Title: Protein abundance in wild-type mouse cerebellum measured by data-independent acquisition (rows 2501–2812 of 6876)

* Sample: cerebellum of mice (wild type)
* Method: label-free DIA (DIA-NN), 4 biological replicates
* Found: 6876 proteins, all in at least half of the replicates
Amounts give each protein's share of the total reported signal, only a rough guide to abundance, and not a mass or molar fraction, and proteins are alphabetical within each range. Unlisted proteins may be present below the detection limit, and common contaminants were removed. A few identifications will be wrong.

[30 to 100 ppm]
Aamdc (Mth938 domain-containing protein); Abcb8 (Mitochondrial potassium channel ATP-binding subunit); Abcf2 (ATP-binding cassette sub-family F member 2); Abhd3 (Phospholipase ABHD3); Abr (Active breakpoint cluster region-related protein); Actl6a (Actin-like protein 6A); Actr3b (Actin-related protein 3B); Acy1 (Aminoacylase-1); Adgrl3 (Adhesion G protein-coupled receptor L3); Agpat5 (1-acyl-sn-glycerol-3-phosphate acyltransferase epsilon); Anapc2 (Anaphase-promoting complex subunit 2); Anxa3 (Annexin A3); Apip (Methylthioribulose-1-phosphate dehydratase); Arfgap2 (ADP-ribosylation factor GTPase-activating protein 2); Arhgap21 (Rho GTPase-activating protein 21); Arhgap35 (Rho GTPase-activating protein 35); Arl15 (ADP-ribosylation factor-like protein 15); Arl2 (ADP-ribosylation factor-like protein 2); Atad2b (ATPase family, AAA domain-containing 2B); Ate1 (Arginyl-tRNA--protein transferase 1); Avl9 (Late secretory pathway protein AVL9 homolog); B2m (Beta-2-microglobulin); Babam1 (BRISC and BRCA1-A complex member 1); Bax (Apoptosis regulator BAX); Bod1l (Biorientation of chromosomes in cell division protein 1-like 1).
Bola1 (BolA-like protein 1); Braf (Serine/threonine-protein kinase B-raf); Bzw2 (eIF5-mimic protein 1); Casq2 (Calsequestrin-2); Ccdc127 (Coiled-coil domain-containing protein 127); Ccdc47 (PAT complex subunit CCDC47); Ccny (Cyclin-Y); Cd38 (ADP-ribosyl cyclase/cyclic ADP-ribose hydrolase 1); Cdc42bpa (Serine/threonine-protein kinase MRCK alpha); Cdc42bpb (Serine/threonine-protein kinase MRCK beta); Cdh15 (Cadherin-15); Cds1 (Phosphatidate cytidylyltransferase 1); Cfap20 (Cilia- and flagella-associated protein 20); Chmp2a (Charged multivesicular body protein 2a); Chmp3 (Charged multivesicular body protein 3); Chmp6 (Charged multivesicular body protein 6); Ciao1 (Probable cytosolic iron-sulfur protein assembly protein CIAO1); Clcc1 (Chloride channel CLIC-like protein 1); Clstn1 (Calsyntenin-1); Clstn3 (Calsyntenin-3); Cmtm4 (CKLF-like MARVEL transmembrane domain-containing protein 4); Cnot2 (CCR4-NOT transcription complex subunit 2); Cog4 (Conserved oligomeric Golgi complex subunit 4); Comt (Catechol O-methyltransferase); Cpt2 (Carnitine O-palmitoyltransferase 2, mitochondrial).
Crtc1 (CREB-regulated transcription coactivator 1); Csnk1e (Casein kinase I isoform epsilon); Ctps1 (CTP synthase 1); Cttnbp2 (Cortactin-binding protein 2); Custos (Protein CUSTOS); Cyth2 (Cytohesin-2); D430041D05Rik (RIKEN cDNA D430041D05 gene); D8Ertd738e (Leydig cell tumor 10 kDa protein homolog); Desi1 (Desumoylating isopeptidase 1); Dgki (Diacylglycerol kinase iota); Dhcr7 (7-dehydrocholesterol reductase); Dhdh (Trans-1,2-dihydrobenzene-1,2-diol dehydrogenase); Dhodh (Dihydroorotate dehydrogenase (quinone), mitochondrial); Dkc1 (H/ACA ribonucleoprotein complex subunit DKC1); Dlgap4 (Disks large-associated protein 4); Dnajb1 (DnaJ homolog subfamily B member 1); Dner (Delta and Notch-like epidermal growth factor-related receptor); Dpm3 (Dolichol-phosphate mannosyltransferase subunit 3); Dpy19l1 (Protein C-mannosyl-transferase DPY19L1); Ebp (3-beta-hydroxysteroid-Delta(8),Delta(7)-isomerase); Ecpas (Proteasome adapter and scaffold protein ECM29); Eea1 (Early endosome antigen 1); Eif2b5 (Translation initiation factor eIF2B subunit epsilon); Eif3m (Eukaryotic translation initiation factor 3 subunit M); Eipr1 (EARP and GARP complex-interacting protein 1).
Elp1 (Elongator complex protein 1); Elp3 (Elongator complex protein 3); Emc4 (ER membrane protein complex subunit 4); Eml2 (Echinoderm microtubule-associated protein-like 2); Ephx1 (Epoxide hydrolase 1); Esyt2 (Extended synaptotagmin-2); Ethe1 (Persulfide dioxygenase ETHE1, mitochondrial); Evl (Ena/VASP-like protein); Exoc1 (Exocyst complex component 1); Exoc7 (Exocyst complex component 7); Exoc8 (Exocyst complex component 8); Exosc10 (Exosome complex component 10); Extl2 (Exostosin-like 2); FAM120A (Constitutive coactivator of PPAR-gamma-like protein 1); Fam171a2 (Protein FAM171A2); Fam241b (Protein FAM241B); Fbll1 (RNA 2'-O-methyltransferase FBLL1); Fbxl16 (F-box/LRR-repeat protein 16); Fhip1b (FHF complex subunit HOOK-interacting protein 1B); Fkbp1b (Peptidyl-prolyl cis-trans isomerase FKBP1B); Flii (Protein flightless-1 homolog); Fmnl2 (Formin-like protein 2); Fto (Alpha-ketoglutarate-dependent dioxygenase FTO); Fyn (Tyrosine-protein kinase Fyn); Gaa (Lysosomal alpha-glucosidase).
Gak (Cyclin-G-associated kinase); Gcn1 (Stalled ribosome sensor GCN1); Gfm1 (Elongation factor G, mitochondrial); Gfod1 (Glucose-fructose oxidoreductase domain-containing protein 1); Gfus (GDP-L-fucose synthase); Ggct (Gamma-glutamylcyclotransferase); Git2 (ARF GTPase-activating protein GIT2); Gm56451 (Predicted gene, 56451); Grin1 (Glutamate receptor ionotropic, NMDA 1); Grin2a (Glutamate receptor ionotropic, NMDA 2A); Gtf3c4 (General transcription factor 3C polypeptide 4); Hexb (Beta-hexosaminidase subunit beta); Hint3 (Adenosine 5'-monophosphoramidase HINT3); Hip1 (Huntingtin-interacting protein 1); Homer1 (Homer protein homolog 1); Hook3 (Protein Hook homolog 3); Hsd11b1 (11-beta-hydroxysteroid dehydrogenase 1); Hsd17b8 ((3R)-3-hydroxyacyl-CoA dehydrogenase); Hspg2 (Basement membrane-specific heparan sulfate proteoglycan core protein); Idi1 (Isopentenyl-diphosphate Delta-isomerase 1); Ier3ip1 (Immediate early response 3-interacting protein 1); Igbp1 (Immunoglobulin-binding protein 1); Il16 (Pro-interleukin-16); Impact (Protein IMPACT); Inpp5j (Phosphatidylinositol 4,5-bisphosphate 5-phosphatase A).
Irgq (Immunity-related GTPase family Q protein); Jagn1 (Protein jagunal homolog 1); Kcna1 (Potassium voltage-gated channel subfamily A member 1); Kdm2b (Lysine-specific demethylase 2B); Khdrbs2 (KH domain-containing, RNA-binding, signal transduction-associated protein 2); Kmt2d (Histone-lysine N-methyltransferase 2D); Kpna1 (Importin subunit alpha-5); Lamb2 (Laminin subunit beta-2); Lamtor3 (Ragulator complex protein LAMTOR3); Lingo3 (Leucine-rich repeat and immunoglobulin-like domain-containing nogo receptor-interacting protein 3); Lman2l (VIP36-like protein); Lmtk3 (Serine/threonine-protein kinase LMTK3); Lnpep (Leucyl-cystinyl aminopeptidase); Lztfl1 (Leucine zipper transcription factor-like protein 1); Macrod1 (ADP-ribose glycohydrolase MACROD1); Magi2 (Membrane-associated guanylate kinase, WW and PDZ domain-containing protein 2); Manf (Mesencephalic astrocyte-derived neurotrophic factor); Map2k2 (Dual specificity mitogen-activated protein kinase kinase 2); Mapk10 (Mitogen-activated protein kinase 10); Mcee (Methylmalonyl-CoA epimerase, mitochondrial); Mcrip1 (Mapk-regulated corepressor-interacting protein 1); Me3 (NADP-dependent malic enzyme, mitochondrial); Mecr (Enoyl-[acyl-carrier-protein] reductase, mitochondrial); Mettl26 (Methyltransferase-like 26); Micu3 (Calcium uptake protein 3, mitochondrial).
Mief1 (Mitochondrial dynamics protein MID51); Mix23 (Protein MIX23); Mlycd (Malonyl-CoA decarboxylase, mitochondrial); Mob2 (MOB kinase activator 2); Mon2 (Protein MON2 homolog); Mrpl11 (Large ribosomal subunit protein uL11m); Mrpl21 (Large ribosomal subunit protein bL21m); Mrpl28 (Large ribosomal subunit protein bL28m); Mrpl40 (Large ribosomal subunit protein mL40); Mrpl43 (Large ribosomal subunit protein mL43); Mrpl45 (Large ribosomal subunit protein mL45); Mrpl58 (Large ribosomal subunit protein mL62); Mrps17 (Small ribosomal subunit protein uS17m); Mrps22 (Small ribosomal subunit protein mS22); Mrps27 (Small ribosomal subunit protein mS27); Mtnd4 (NADH-ubiquinone oxidoreductase chain 4); Mtx2 (Metaxin-2); Mtx3 (Metaxin); Mybbp1a (Myb-binding protein 1A); Mycbp (c-Myc-binding protein); Nab2 (NGFI-A-binding protein 2); Nadk2 (NAD kinase 2, mitochondrial); Nat8l (N-acetylaspartate synthetase); Nav1 (Neuron navigator 1); Nckipsd (NCK-interacting protein with SH3 domain).
Ncstn (Nicastrin); Ndufaf4 (NADH dehydrogenase [ubiquinone] 1 alpha subcomplex assembly factor 4); Nif3l1 (NIF3-like protein 1); Nipsnap3b (Protein NipSnap homolog 3B); Nlgn2 (Neuroligin-2); Nln (Neurolysin, mitochondrial); Nolc1 (Nucleolar and coiled-body phosphoprotein 1); Nrxn1 (Neurexin-1); Nrxn2 (Neurexin-2); Nrxn3 (Neurexin-3); Nudt10/Nudt11 (Diphosphoinositol polyphosphate phosphohydrolase 3-alpha); Nudt4 (Diphosphoinositol polyphosphate phosphohydrolase 2); Nup133 (Nuclear pore complex protein Nup133); Oga (Protein O-GlcNAcase); Ogfr (Opioid growth factor receptor); Ogfrl1 (Opioid growth factor receptor-like protein 1); Olfm1 (Noelin); Oxa1l (Mitochondrial inner membrane protein OXA1L); Paip1 (Polyadenylate-binding protein-interacting protein 1); Pak3/Pak2 (Serine/threonine-protein kinase PAK 3); Pak5 (Serine/threonine-protein kinase PAK 5); Pcdhgc3 (Protocadherin gamma C3); Pde4d (3',5'-cyclic-AMP phosphodiesterase 4D); Pdk3 ([Pyruvate dehydrogenase (acetyl-transferring)] kinase isozyme 3, mitochondrial); Pigs (GPI-anchor transamidase component PIGS).
Pitpnb (Phosphatidylinositol transfer protein beta isoform); Pitrm1 (Presequence protease, mitochondrial); Plcl2 (Inactive phospholipase C-like protein 2); Plcxd3 (PI-PLC X domain-containing protein 3); Plekha7 (Pleckstrin homology domain-containing family A member 7); Plekhd1 (Pleckstrin homology domain-containing family D member 1); Plxna4 (Plexin-A4); Plxnb1 (Plexin-B1); Pnp (Purine nucleoside phosphorylase); Poldip3 (Polymerase delta-interacting protein 3); Porcn (Protein-serine O-palmitoleoyltransferase porcupine); Ppp1r21 (Protein phosphatase 1 regulatory subunit 21); Ppp6c (Serine/threonine-protein phosphatase 6 catalytic subunit); Prkaa1 (5'-AMP-activated protein kinase catalytic subunit alpha-1); Prkcd (Protein kinase C delta type); Prkra (Interferon-inducible double-stranded RNA-dependent protein kinase activator A); Prps2 (Ribose-phosphate pyrophosphokinase 2); Prpsap2 (Phosphoribosyl pyrophosphate synthase-associated protein 2); Prr36 (Proline-rich 36); Prrc1 (Protein PRRC1); Ptar1 (Protein prenyltransferase alpha subunit repeat-containing 1); Pten (Phosphatidylinositol 3,4,5-trisphosphate 3-phosphatase and dual-specificity protein phosphatase PTEN); Ptges2 (Prostaglandin E synthase 2); Ptgr3 (Prostaglandin reductase-3); Pym1 (Partner of Y14 and mago).
Rab24 (Ras-related protein Rab-24); Rab31 (Ras-related protein Rab-31); Rab33a (Ras-related protein Rab-33A); Rab9a (Ras-related protein Rab-9A); Rabep1 (Rab GTPase-binding effector protein 1); Ralyl (RNA-binding Raly-like protein); Rangap1 (Ran GTPase-activating protein 1); Rasal2 (RAS protein activator-like 2); Rbm10 (RNA-binding protein 10); Rftn2 (Raftlin-2); Rims3 (Regulating synaptic membrane exocytosis protein 3); Rlbp1 (Retinaldehyde-binding protein 1); Rmdn1 (Regulator of microtubule dynamics protein 1); Rpl37a (Large ribosomal subunit protein eL43); Rps27l (Small ribosomal subunit protein eS27-like); Rras2 (Ras-related protein R-Ras2); Safb2 (Scaffold attachment factor B2); Scfd1 (Sec1 family domain-containing protein 1); Sec62 (Translocation protein SEC62); Selenbp1 (Methanethiol oxidase); Selenot (Thioredoxin reductase-like selenoprotein T); Selenow (Selenoprotein W); Sephs2 (Selenide, water dikinase 2); Serpina1b (Alpha-1-antitrypsin 1-2); Sgtb (Small glutamine-rich tetratricopeptide repeat-containing protein beta).
Shd (SH2 domain-containing adapter protein D); Slc12a4 (Solute carrier family 12 member 4); Slc14a1 (Urea transporter 1); Slc25a46 (Mitochondrial outer membrane protein SLC25A46); Slc33a1 (Acetyl-coenzyme A transporter 1); Slc39a10 (Zinc transporter ZIP10); Slc39a12 (Zinc transporter ZIP12); Slc39a6 (Zinc transporter ZIP6); Slc39a7 (Zinc transporter SLC39A7); Smap (Small acidic protein); Smarca4 (SWI/SNF-related matrix-associated actin-dependent regulator of chromatin subfamily A member 4); Smarce1 (SWI/SNF-related matrix-associated actin-dependent regulator of chromatin subfamily E member 1); Snrk (SNF-related serine/threonine-protein kinase); Snx4 (Sorting nexin-4); Spast (Spastin); Spry3 (Protein sprouty homolog 3); Spryd4 (SPRY domain-containing protein 4); Srp72 (Signal recognition particle subunit SRP72); Srp9 (Signal recognition particle 9 kDa protein); Srprb (Signal recognition particle receptor subunit beta); Stard10 (START domain-containing protein 10); Strn4 (Striatin-4); Stx16 (Syntaxin-16); Stxbp6 (Syntaxin-binding protein 6); Sugp2 (SURP and G-patch domain-containing protein 2).
Sv2c (Synaptic vesicle glycoprotein 2C); Syngap1 (Ras/Rap GTPase-activating protein SynGAP); Tamm41 (Phosphatidate cytidylyltransferase, mitochondrial); Tbcel (Tubulin-specific chaperone cofactor E-like protein); Tcp11l1 (T-complex protein 11-like protein 1); Tgoln1 (Trans-Golgi network integral membrane protein 1); Tjp1 (Tight junction protein 1); Tmed9 (Transmembrane emp24 domain-containing protein 9); Tmem167a (Protein kish-A); Tnpo1 (Transportin-1); Tnpo3 (Transportin-3); Tns3 (Tensin-3); Tpmt (Thiopurine S-methyltransferase); Trim9 (E3 ubiquitin-protein ligase TRIM9); Trp53i11 (Tumor protein p53-inducible protein 11); Tsen34 (tRNA-splicing endonuclease subunit Sen34); Tsnax (Translin-associated protein X); Tubg1 (Tubulin gamma-1 chain); Txndc5 (Thioredoxin domain-containing protein 5); Txndc9 (Thioredoxin domain-containing protein 9); Ubl3 (Ubiquitin-like protein 3); Uvrag (UV radiation resistance-associated protein); Vasp (Vasodilator-stimulated phosphoprotein); Vma12 (Vacuolar ATPase assembly protein VMA12); Vps11 (Vacuolar protein sorting-associated protein 11 homolog).
Vps13a (Intermembrane lipid transfer protein VPS13A); Vps16 (Vacuolar protein sorting-associated protein 16 homolog); Vps51 (Vacuolar protein sorting-associated protein 51 homolog); Vps52 (Vacuolar protein sorting-associated protein 52 homolog); Vps53 (Vacuolar protein sorting-associated protein 53 homolog); Vwa8 (von Willebrand factor A domain-containing protein 8); Wdr44 (WD repeat-containing protein 44); Wipf2 (WAS/WASL-interacting protein family member 2); Wnk2 (Serine/threonine-protein kinase WNK2); Yipf4 (Protein YIPF4); Zdhhc17 (Palmitoyltransferase ZDHHC17); Znf385a (Zinc finger protein 385A).